## Secreted proteins of Streptomyces lividans TK24 in minimal medium at late-log phase

Streptomyces lividans TK24 is a plasmid-free model streptomycete, valued as a host for secreting heterologous proteins. It was grown in bioreactors on a defined glucose–ammonium minimal medium and sampled in late exponential growth. The culture medium was cleared of mycelium by centrifugation and filtration, and the proteins left in it were precipitated and identified.

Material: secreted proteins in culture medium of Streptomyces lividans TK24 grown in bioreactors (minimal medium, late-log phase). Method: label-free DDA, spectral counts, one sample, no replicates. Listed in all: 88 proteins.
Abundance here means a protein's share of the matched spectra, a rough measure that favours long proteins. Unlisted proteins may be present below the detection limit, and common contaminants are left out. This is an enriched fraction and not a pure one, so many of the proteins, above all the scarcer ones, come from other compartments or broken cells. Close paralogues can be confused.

| rank | symbol | protein id | description | amount (%) |
| --- | --- | --- | --- | --- |
| 1 | SLIV_36430 | A0ABN4ELR6 | Secreted protein | 5.3 |
| 2 | SLIV_05455 | A0ABN4DNC0 | Secreted protein | 4.3 |
| 3 | SLIV_27125 | A0ABM5R7J6 | N-acetylmuramoyl-L-alanine amidase | 3.9 |
| 4 | SLIV_07145 | A0ABM5QX61 | Secreted protein | 3.9 |
| 5 | SLIV_22430 | A0ABM5R5E8 | Secreted esterase | 3.4 |
| 6 | SLIV_13700 | A0ABN4DSC4 | Lipoprotein | 3 |
| 7 | SLIV_19965 | A0ABM5R3P0 | Solute-binding protein | 3 |
| 8 | sti | A0ABM5RB63 | Probable subtilase-type protease inhibitor | 3 |
| 9 | SLIV_26365 | A0ABM5R6R1 | Htaa domain-containing protein | 2.8 |
| 10 | SLIV_26370 | A0ABM5R7F8 | Htaa domain-containing protein | 2.7 |
| 11 | SLIV_35580 | A0ABN4E4M7 | Secreted protein | 2.7 |
| 12 | SLIV_23230 | A0ABN4DXZ7 | Secreted protein | 2.3 |
| 13 | SLIV_28340 | A0ABM5R9F4 | Penicillin binding protein | 1.9 |
| 14 | SLIV_07595 | A0ABM5QXM2 | Esterase | 1.9 |
| 15 | SLIV_05470 | A0ABM5QWC5 | Secreted esterase | 1.9 |
| 16 | SLIV_27710 | A0ABN4E061 | Secreted protein | 1.6 |
| 17 | SLIV_17860 | A0ABM5R2R7 | Peptidase | 1.5 |
| 18 | SLIV_07140 | A0ABN4DRQ2 | Esterase | 1.4 |
| 19 | SLIV_27025 | A0ABN4E7D2 | Secreted protein | 1.3 |
| 20 | SLIV_18485 | A0ABM5R2R8 | YncI copper-binding domain-containing protein | 1.3 |
| 21 | SLIV_22195 | A0ABN4E2E2 | Secreted protein | 1.1 |
| 22 | SLIV_07590 | A0ABN4DRY3 | Hydrolase | 1.1 |
| 23 | SLIV_13240 | A0ABN4DS43 | Transglycosylase SLT domain-containing protein | 1.1 |
| 24 | SLIV_25105 | A0ABM5R6L3 | Secreted protein | 1.1 |
| 25 | SLIV_11120 | A0ABN4DRC7 | Oligopeptide-binding lipoprotein | 1 |
| 26 | SLIV_21720 | A0ABN4DVC3 | Lipoprotein | 1 |
| 27 | sucC1 | A0ABM5R129 | Succinate--CoA ligase | 0.89 |
| 28 | SLIV_14975 | A0ABM5R148 | NlpC/P60 domain-containing protein | 0.89 |
| 29 | tal2 | A0ABM5R7T3 | Transaldolase | 0.89 |
| 30 | pepN1 | A0ABN4DYF6 | Aminopeptidase N | 0.89 |
| 31 | icd | A0ABN4DL94 | Isocitrate dehydrogenase | 0.76 |
| 32 | SLIV_04830 | A0ABN4DLA4 | Aminopeptidase N | 0.76 |
| 33 | SLIV_27875 | A0ABM5R854 | Secreted hydrolase | 0.76 |
| 34 | SLIV_26360 | A0ABN4E0B1 | Binding-protein-dependent transport lipoprotein | 0.76 |
| 35 | SLIV_22200 | A0ABM5R4L6 | Secreted protein | 0.76 |
| 36 | SLIV_35570 | A0ABM5RC99 | Lipoprotein | 0.76 |
| 37 | SLIV_23775 | A0ABM5R5R1 | Fe/B12 periplasmic-binding domain-containing protein | 0.76 |
| 38 | SLIV_28415 | A0ABM5R9G5 | Gram-positive cocci surface proteins LPxTG domain-containing protein | 0.76 |
| 39 | SLIV_12815 | A0ABM5R056 | ABC transporter lipoprotein BldKB | 0.76 |
| 40 | gap2 | A0ABM5R8A3 | Glyceraldehyde-3-phosphate dehydrogenase | 0.76 |
| 41 | SLIV_03130 | A0ABN4DLW1 | Secreted protein | 0.63 |
| 42 | SLIV_11215 | A0ABM5QZ90 | Lipoprotein | 0.63 |
| 43 | SLIV_23095 | A0ABM5R507 | Secreted protease | 0.63 |
| 44 | SLIV_27370 | A0ABM5R7T8 | Thioredoxin-like fold domain-containing protein | 0.63 |
| 45 | SLIV_07660 | A0ABM5QXN7 | Lipoprotein | 0.63 |
| 46 | SLIV_14700 | A0ABM5R123 | Tat pathway signal sequence domain protein | 0.63 |
| 47 | SLIV_26810 | A0ABM5R775 | Dihydrolipoyl dehydrogenase | 0.63 |
| 48 | SLIV_26635 | A0ABM5R7G7 | Secreted protein | 0.51 |
| 49 | sapA | A0ABN4EFK4 | Spore-associated protein A | 0.51 |
| 50 | SLIV_15530 | A0ABN4DU93 | Secreted protein | 0.51 |
| 51 | SLIV_10395 | A0ABN4DP02 | Solute binding lipoprotein | 0.51 |
| 52 | SLIV_25160 | A0ABM5R6K6 | ABC-transporter metal-binding lipoprotein | 0.51 |
| 53 | ptp | A0ABM5R5R3 | Prolyl tri/tetrapeptidyl aminopeptidase | 0.51 |
| 54 | SLIV_07480 | A0ABM5QXJ3 | Carboxypeptidase | 0.51 |
| 55 | SLIV_26340 | A0ABF7PG09 | Deferrochelatase | 0.51 |
| 56 | metG | A0ABN4E0W6 | Methionine--tRNA ligase | 0.51 |
| 57 | cobN | A0ABM5R7U8 | Aerobic cobaltochelatase subunit CobN | 0.51 |
| 58 | SLIV_20390 | A0ABM5R5I1 | Transpeptidase | 0.51 |
| 59 | dnaK | A0ABM5R4U4 | Chaperone protein DnaK | 0.51 |
| 60 | SLIV_11700 | A0ABM5QZJ2 | Cell envelope-related transcriptional attenuator domain-containing protein | 0.51 |
| 61 | SLIV_06340 | A0ABM5QWX7 | Carbohydrate-binding/sugar hydrolysis domain-containing protein | 0.51 |
| 62 | SLIV_06170 | A0ABM5QWU8 | Solute-binding protein family 5 domain-containing protein | 0.51 |
| 63 | SLIV_01030 | A0ABM5QTM3 | Secreted protein | 0.51 |
| 64 | SLIV_29545 | A0ABM5R8V6 | peptidylprolyl isomerase | 0.51 |
| 65 | SLIV_21055 | A0ABM5R449 | Serine/threonine protein kinase | 0.38 |
| 66 | SLIV_05285 | A0ABM5QWE4 | Solute-binding lipoprotein | 0.38 |
| 67 | SLIV_07150 | A0ABM5QX46 | Secreted protein | 0.38 |
| 68 | glyA3 | A0ABM5R141 | Serine hydroxymethyltransferase | 0.38 |
| 69 | SLIV_02315 | A0ABN4DL39 | Binding-protein-dependent transport lipoprotein | 0.38 |
| 70 | SLIV_24720 | A0ABM5R5U4 | Secreted protein | 0.38 |
| 71 | pgk | A0ABM5R8C7 | Phosphoglycerate kinase | 0.38 |
| 72 | SLIV_36485 | A0ABN4E639 | Peptidoglycan binding protein | 0.38 |
| 73 | SLIV_10010 | A0ABN4DQP7 | AG2 protein | 0.38 |
| 74 | aspC | A0ABN4DS83 | Aminotransferase | 0.38 |
| 75 | katA3 | A0ABN4EFQ7 | Catalase | 0.38 |
| 76 | SLIV_29640 | A0ABM5R9M2 | Glycine betaine transport system permease | 0.38 |
| 77 | SLIV_21910 | A0ABN4DW61 | Penicillin-binding protein | 0.38 |
| 78 | SLIV_14505 | A0ABN4DVI4 | Oxidoreductase | 0.38 |
| 79 | tuf1 | A0ABN4DRJ1 | Elongation factor Tu | 0.38 |
| 80 | SLIV_29940 | A0ABM5R979 | Lipoprotein | 0.38 |
| 81 | SLIV_28875 | A0ABM5R8A1 | Alanine dehydrogenase | 0.38 |
| 82 | SLIV_22470 | A0ABM5R563 | LytR family transcriptional regulator | 0.38 |
| 83 | SLIV_17010 | A0ABM5R3J7 | TerE-lik protein | 0.38 |
| 84 | SLIV_18415 | A0ABM5R355 | Lipoprotein | 0.38 |
| 85 | mdh | A0ABM5R0U2 | Malate dehydrogenase | 0.38 |
| 86 | SLIV_13820 | A0ABM5R0Q5 | non-specific serine/threonine protein kinase | 0.38 |
| 87 | SLIV_10600 | A0ABM5R0F7 | Transmembrane protein | 0.38 |
| 88 | ctaC | A0ABN4DY47 | cytochrome-c oxidase | 0.38 |

Most of the top is made up of proteins with export signals: uncharacterised secreted proteins, esterases, a peptidoglycan amidase, the subtilase inhibitor Sti, lipoproteins and substrate-binding proteins of ABC transporters. Central metabolic enzymes such as succinate–CoA ligase, transaldolase, isocitrate dehydrogenase and glyceraldehyde-3-phosphate dehydrogenase also appear further down. They probably come from some lysis of mycelium rather than from active secretion.